Protein content of human Jurkat T-cell leukemia cells (rows 1–239 of 9112)

Jurkat is a human T-cell acute lymphoblastic leukemia line that grows in suspension and is a standard model for T-cell receptor signaling. These cells were cultured in RPMI with fetal bovine serum. They were serum-starved before lysis as the unstimulated controls of a 33-cell-line proteome and phosphoproteome atlas.

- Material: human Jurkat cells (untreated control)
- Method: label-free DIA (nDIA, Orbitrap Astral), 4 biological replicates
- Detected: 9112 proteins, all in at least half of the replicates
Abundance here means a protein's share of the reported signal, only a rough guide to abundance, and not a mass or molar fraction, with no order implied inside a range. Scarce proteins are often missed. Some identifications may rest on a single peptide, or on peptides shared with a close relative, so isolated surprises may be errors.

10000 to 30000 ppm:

| gene | protein id | description |
| --- | --- | --- |
| ACTB | P60709 | Actin, cytoplasmic 1 |
| EEF1A1 | P68104 | Elongation factor 1-alpha 1 |
| H2AC4/H2AC25 | P04908 | Histone H2A type 1-B/E |
| H4C1 | P62805 | Histone H4 |

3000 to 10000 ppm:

| gene | accession | protein |
| --- | --- | --- |
| ENO1 | P06733 | Alpha-enolase |
| GAPDH | P04406 | Glyceraldehyde-3-phosphate dehydrogenase |
| H1-2 | P16403 | Histone H1.2 |
| H1-3 | P16402 | Histone H1.3 |
| H1-5 | P16401 | Histone H1.5 |
| H2BC21 | Q16778 | Histone H2B type 2-E |
| HNRNPA2B1 | P22626 | Heterogeneous nuclear ribonucleoproteins A2/B1 |
| HSP90AA1 | P07900 | Heat shock protein HSP 90-alpha |
| HSP90AB1 | P08238 | Heat shock protein HSP 90-beta |
| HSPA8 | P11142 | Heat shock cognate 71 kDa protein |
| HSPE1 | P61604 | 10 kDa heat shock protein, mitochondrial |
| LDHA | P00338 | L-lactate dehydrogenase A chain |
| PFN1 | P07737 | Profilin-1 |
| PKM | P14618 | Pyruvate kinase PKM |
| PPIA | P62937 | Peptidyl-prolyl cis-trans isomerase A |
| PRDX1 | Q06830 | Peroxiredoxin-1 |
| RPS27A | P62979 | Ubiquitin-ribosomal protein eS31 fusion protein |
| TUBA1B | P68363 | Tubulin alpha-1B chain |
| TUBB | P07437 | Tubulin beta chain |
| TUBB4B | P68371 | Tubulin beta-4B chain |
| VIM | P08670 | Vimentin |

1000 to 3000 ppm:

| gene | accession | protein name |
| --- | --- | --- |
| AHCY | P23526 | Adenosylhomocysteinase |
| ALDOA | P04075 | Fructose-bisphosphate aldolase A |
| ANP32A | P39687 | Acidic leucine-rich nuclear phosphoprotein 32 family member A |
| ANXA2 | P07355 | Annexin A2 |
| ANXA2P2 | A6NMY6 | Putative annexin A2-like protein |
| ATP5F1A | P25705 | ATP synthase F(1) complex subunit alpha, mitochondrial |
| ATP5F1B | P06576 | ATP synthase F(1) complex subunit beta, mitochondrial |
| C1QBP | Q07021 | Complement component 1 Q subcomponent-binding protein, mitochondrial |
| CAPZA1 | P52907 | F-actin-capping protein subunit alpha-1 |
| CCT2 | P78371 | T-complex protein 1 subunit beta |
| CCT3 | P49368 | T-complex protein 1 subunit gamma |
| CCT4 | P50991 | T-complex protein 1 subunit delta |
| CCT6A | P40227 | T-complex protein 1 subunit zeta |
| CCT8 | P50990 | T-complex protein 1 subunit theta |
| CFL1 | P23528 | Cofilin-1 |
| CLIC1 | O00299 | Chloride intracellular channel protein 1 |
| CLTC | Q00610 | Clathrin heavy chain 1 |
| CRMP1 | Q14194 | Dihydropyrimidinase-related protein 1 |
| DDX39A | O00148 | ATP-dependent RNA helicase DDX39A |
| DDX5 | P17844 | Probable ATP-dependent RNA helicase DDX5 |
| DENND2A | Q9ULE3 | DENN domain-containing protein 2A |
| EEF1D | P29692 | Elongation factor 1-delta |
| EEF1G | P26641 | Elongation factor 1-gamma |
| EEF2 | P13639 | Elongation factor 2 |
| EIF4A1 | P60842 | Eukaryotic initiation factor 4A-I |
| EIF4A2 | Q14240 | Eukaryotic initiation factor 4A-II |
| EIF5A | P63241 | Eukaryotic translation initiation factor 5A-1 |
| GSTP1 | P09211 | Glutathione S-transferase P |
| H1-4 | P10412 | Histone H1.4 |
| H2AZ1/H2AZ2 | P0C0S5 | Histone H2A.Z |
| H3C1 | P68431 | Histone H3.1 |
| HMGB1 | P09429 | High mobility group protein B1 |
| HMGB2 | P26583 | High mobility group protein B2 |
| HNRNPA1 | P09651 | Heterogeneous nuclear ribonucleoprotein A1 |
| HNRNPA3 | P51991 | Heterogeneous nuclear ribonucleoprotein A3 |
| HNRNPC | P07910 | Heterogeneous nuclear ribonucleoproteins C1/C2 |
| HNRNPD | Q14103 | Heterogeneous nuclear ribonucleoprotein D0 |
| HNRNPDL | O14979 | Heterogeneous nuclear ribonucleoprotein D-like |
| HNRNPH1 | P31943 | Heterogeneous nuclear ribonucleoprotein H |
| HNRNPK | P61978 | Heterogeneous nuclear ribonucleoprotein K |
| HNRNPM | P52272 | Heterogeneous nuclear ribonucleoprotein M |
| HNRNPU | Q00839 | Heterogeneous nuclear ribonucleoprotein U |
| HSPA1A/HSPA1B | P0DMV8 | Heat shock 70 kDa protein 1A |
| HSPA9 | P38646 | Stress-70 protein, mitochondrial |
| HSPD1 | P10809 | 60 kDa heat shock protein, mitochondrial |
| LCP1 | P13796 | Plastin-2 |
| LDHB | P07195 | L-lactate dehydrogenase B chain |
| MDH1 | P40925 | Malate dehydrogenase, cytoplasmic |
| MDH2 | P40926 | Malate dehydrogenase, mitochondrial |
| MT-ATP6 | P00846 | ATP synthase F(0) complex subunit a |
| MYL6B | P14649 | Myosin light chain 6B |
| NCL | P19338 | Nucleolin |
| NME2 | P22392 | Nucleoside diphosphate kinase B |
| NPM1 | P06748 | Nucleophosmin |
| PA2G4 | Q9UQ80 | Proliferation-associated protein 2G4 |
| PABPC1 | P11940 | Polyadenylate-binding protein 1 |
| PGAM1 | P18669 | Phosphoglycerate mutase 1 |
| PGK1 | P00558 | Phosphoglycerate kinase 1 |
| PPA1 | Q15181 | Inorganic pyrophosphatase |
| PRDX3 | P30048 | Thioredoxin-dependent peroxide reductase, mitochondrial |
| PRDX6 | P30041 | Peroxiredoxin-6 |
| PSAT1 | Q9Y617 | Phosphoserine aminotransferase |
| PSMA1 | P25786 | Proteasome subunit alpha type-1 |
| PTMA | P06454 | Prothymosin alpha |
| RACK1 | P63244 | Small ribosomal subunit protein RACK1 |
| RAN | P62826 | GTP-binding nuclear protein Ran |
| RDX | P35241 | Radixin |
| RPL10A | P62906 | Large ribosomal subunit protein uL1 |
| RPL12 | P30050 | Large ribosomal subunit protein uL11 |
| RPL17 | P18621 | Large ribosomal subunit protein uL22 |
| RPL18 | Q07020 | Large ribosomal subunit protein eL18 |
| RPL21 | P46778 | Large ribosomal subunit protein eL21 |
| RPL23A | P62750 | Large ribosomal subunit protein uL23 |
| RPL27 | P61353 | Large ribosomal subunit protein eL27 |
| RPL27A | P46776 | Large ribosomal subunit protein uL15 |
| RPL35A | P18077 | Large ribosomal subunit protein eL33 |
| RPL36AL | Q969Q0 | Ribosomal protein eL42-like |
| RPL4 | P36578 | Large ribosomal subunit protein uL4 |
| RPL6 | Q02878 | Large ribosomal subunit protein eL6 |
| RPL7 | P18124 | Large ribosomal subunit protein uL30 |
| RPL7A | P62424 | Large ribosomal subunit protein eL8 |
| RPL8 | P62917 | Large ribosomal subunit protein uL2 |
| RPLP0 | P05388 | Large ribosomal subunit protein uL10 |
| RPLP2 | P05387 | Large ribosomal subunit protein P2 |
| RPS12 | P25398 | Small ribosomal subunit protein eS12 |
| RPS13 | P62277 | Small ribosomal subunit protein uS15 |
| RPS14 | P62263 | Small ribosomal subunit protein uS11 |
| RPS16 | P62249 | Small ribosomal subunit protein uS9 |
| RPS19 | P39019 | Small ribosomal subunit protein eS19 |
| RPS2 | P15880 | Small ribosomal subunit protein uS5 |
| RPS20 | P60866 | Small ribosomal subunit protein uS10 |
| RPS21 | P63220 | Small ribosomal subunit protein eS21 |
| RPS25 | P62851 | Small ribosomal subunit protein eS25 |
| RPS3 | P23396 | Small ribosomal subunit protein uS3 |
| RPS4X | P62701 | Small ribosomal subunit protein eS4, X isoform |
| RPS6 | P62753 | Small ribosomal subunit protein eS6 |
| RPS7 | P62081 | Small ribosomal subunit protein eS7 |
| RPS8 | P62241 | Small ribosomal subunit protein eS8 |
| RPS9 | P46781 | Small ribosomal subunit protein uS4 |
| RPSA | P08865 | Small ribosomal subunit protein uS2 |
| SLC25A5 | P05141 | ADP/ATP translocase 2 |
| SRM | P19623 | Spermidine synthase |
| ST13 | P50502 | Hsc70-interacting protein |
| STIP1 | P31948 | Stress-induced-phosphoprotein 1 |
| STMN1 | P16949 | Stathmin |
| TALDO1 | P37837 | Transaldolase |
| TCP1 | P17987 | T-complex protein 1 subunit alpha |
| TPM3 | P06753 | Tropomyosin alpha-3 chain |
| TPM4 | P67936 | Tropomyosin alpha-4 chain |
| TRAP1 | Q12931 | Heat shock protein 75 kDa, mitochondrial |
| TUBB2A | Q13885 | Tubulin beta-2A chain |
| TXN | P10599 | Thioredoxin |
| VDAC1 | P21796 | Non-selective voltage-gated ion channel VDAC1 |
| VDAC2 | P45880 | Non-selective voltage-gated ion channel VDAC2 |
| YWHAB | P31946 | 14-3-3 protein beta/alpha |
| YWHAE | P62258 | 14-3-3 protein epsilon |
| YWHAZ | P63104 | 14-3-3 protein zeta/delta |

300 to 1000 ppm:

| gene | protein id | protein |
| --- | --- | --- |
| ACLY | P53396 | ATP-citrate synthase |
| ALDOC | P09972 | Fructose-bisphosphate aldolase C |
| ANXA1 | P04083 | Annexin A1 |
| ANXA5 | P08758 | Annexin A5 |
| ARF3 | P61204 | ADP-ribosylation factor 3 |
| ATIC | P31939 | Bifunctional purine biosynthesis protein ATIC |
| ATP5MG | O75964 | ATP synthase F(0) complex subunit g, mitochondrial |
| CACYBP | Q9HB71 | Calcyclin-binding protein |
| CALR | P27797 | Calreticulin |
| CANX | P27824 | Calnexin |
| CCT5 | P48643 | T-complex protein 1 subunit epsilon |
| COX4I1 | P13073 | Cytochrome c oxidase subunit 4 isoform 1, mitochondrial |
| CS | O75390 | Citrate synthase, mitochondrial |
| CSTB | P04080 | Cystatin-B |
| DDX3Y | O15523 | ATP-dependent RNA helicase DDX3Y |
| DHX9 | Q08211 | ATP-dependent RNA helicase A |
| EEF1B2 | P24534 | Elongation factor 1-beta |
| EFTUD2 | Q15029 | 116 kDa U5 small nuclear ribonucleoprotein component |
| ENO3 | P13929 | Beta-enolase |
| ESD | P10768 | S-formylglutathione hydrolase |
| FABP5 | Q01469 | Fatty acid-binding protein 5 |
| FDPS | P14324 | Farnesyl pyrophosphate synthase |
| GDI2 | P50395 | Rab GDP dissociation inhibitor beta |
| GNAI1 | P63096 | Guanine nucleotide-binding protein G(i) subunit alpha-1 |
| GOT2 | P00505 | Aspartate aminotransferase, mitochondrial |
| GPI | P06744 | Glucose-6-phosphate isomerase |
| HMGN1 | P05114 | Non-histone chromosomal protein HMG-14 |
| HNRNPL | P14866 | Heterogeneous nuclear ribonucleoprotein L |
| HSP90B1 | P14625 | Endoplasmin |
| HSPA4 | P34932 | Heat shock 70 kDa protein 4 |
| HSPA5 | P11021 | Endoplasmic reticulum chaperone BiP |
| ILF2 | Q12905 | Interleukin enhancer-binding factor 2 |
| MACROH2A1 | O75367 | Core histone macro-H2A.1 |
| MAT2A | P31153 | S-adenosylmethionine synthase isoform type-2 |
| MIF | P14174 | Macrophage migration inhibitory factor |
| MSN | P26038 | Moesin |
| MT-CO2 | P00403 | Cytochrome c oxidase subunit 2 |
| MTHFD1 | P11586 | C-1-tetrahydrofolate synthase, cytoplasmic |
| MYH9 | P35579 | Myosin-9 |
| MYL6 | P60660 | Myosin light polypeptide 6 |
| NAP1L1 | P55209 | Nucleosome assembly protein 1-like 1 |
| PAICS | P22234 | Bifunctional phosphoribosylaminoimidazole carboxylase/phosphoribosylaminoimidazole succinocarboxamide synthetase |
| PARK7 | Q99497 | Parkinson disease protein 7 |
| PCBP1 | Q15365 | Poly(rC)-binding protein 1 |
| PCBP2 | Q15366 | Poly(rC)-binding protein 2 |
| PDIA3 | P30101 | Protein disulfide-isomerase A3 |
| PEBP1 | P30086 | Phosphatidylethanolamine-binding protein 1 |
| PGD | P52209 | 6-phosphogluconate dehydrogenase, decarboxylating |
| PHGDH | O43175 | D-3-phosphoglycerate dehydrogenase |
| PPIB | P23284 | Peptidyl-prolyl cis-trans isomerase B |
| PPP2R1A | P30153 | Serine/threonine-protein phosphatase 2A 65 kDa regulatory subunit A alpha isoform |
| PRDX5 | P30044 | Peroxiredoxin-5, mitochondrial |
| PSMA4 | P25789 | Proteasome subunit alpha type-4 |
| PSMA5 | P28066 | Proteasome subunit alpha type-5 |
| RAB1B | Q9H0U4 | Ras-related protein Rab-1B |
| RPL11 | P62913 | Large ribosomal subunit protein uL5 |
| RPL13 | P26373 | Large ribosomal subunit protein eL13 |
| RPL13A | P40429 | Large ribosomal subunit protein uL13 |
| RPL14 | P50914 | Large ribosomal subunit protein eL14 |
| RPL15 | P61313 | Large ribosomal subunit protein eL15 |
| RPL19 | P84098 | Large ribosomal subunit protein eL19 |
| RPL24 | P83731 | Large ribosomal subunit protein eL24 |
| RPL26 | P61254 | Large ribosomal subunit protein uL24 |
| RPL29 | P47914 | Large ribosomal subunit protein eL29 |
| RPL31 | P62899 | Large ribosomal subunit protein eL31 |
| RPL35 | P42766 | Large ribosomal subunit protein uL29 |
| RPL36 | Q9Y3U8 | Large ribosomal subunit protein eL36 |
| RPL38 | P63173 | Large ribosomal subunit protein eL38 |
| RPL5 | P46777 | Large ribosomal subunit protein uL18 |
| RPL9 | P32969 | Large ribosomal subunit protein uL6 |
| RPS11 | P62280 | Small ribosomal subunit protein uS17 |
| RPS15A | P62244 | Small ribosomal subunit protein uS8 |
| RPS18 | P62269 | Small ribosomal subunit protein uS13 |
| SET | Q01105 | Protein SET |
| SFPQ | P23246 | Splicing factor, proline- and glutamine-rich |
| SLC25A6 | P12236 | ADP/ATP translocase 3 |
| SNRPD1 | P62314 | Small nuclear ribonucleoprotein Sm D1 |
| SNRPD3 | P62318 | Small nuclear ribonucleoprotein Sm D3 |
| SOD1 | P00441 | Superoxide dismutase [Cu-Zn] |
| SSB | P05455 | Lupus La protein |
| SSBP1 | Q04837 | Single-stranded DNA-binding protein, mitochondrial |
| TAF15 | Q92804 | TATA-binding protein-associated factor 2N |
| TKT | P29401 | Transketolase |
| TMPO | P42166 | Lamina-associated polypeptide 2, isoform alpha |
| TMSB10 | P63313 | Thymosin beta-10 |
| TMSB4X | P62328 | Thymosin beta-4 |
| TPI1 | P60174 | Triosephosphate isomerase |
| TUFM | P49411 | Elongation factor Tu, mitochondrial |
| TXNDC17 | Q9BRA2 | Thioredoxin domain-containing protein 17 |
| TXNDC5 | Q8NBS9 | Thioredoxin domain-containing protein 5 |
| UBE2NL | Q5JXB2 | Putative ubiquitin-conjugating enzyme E2 N-like |
| UBE2V1 | Q13404 | Ubiquitin-conjugating enzyme E2 variant 1 |
| VCP | P55072 | Transitional endoplasmic reticulum ATPase |
| VDAC3 | Q9Y277 | Non-selective voltage-gated ion channel VDAC3 |
| XRCC5 | P13010 | X-ray repair cross-complementing protein 5 |
| XRCC6 | P12956 | X-ray repair cross-complementing protein 6 |
| YBX1 | P67809 | Y-box-binding protein 1 |

Histones, prothymosin alpha, hnRNPs and glycolytic enzymes, including both lactate dehydrogenase chains, fill the top of the list, as expected for a rapidly proliferating lymphoid line. Vimentin is abundant.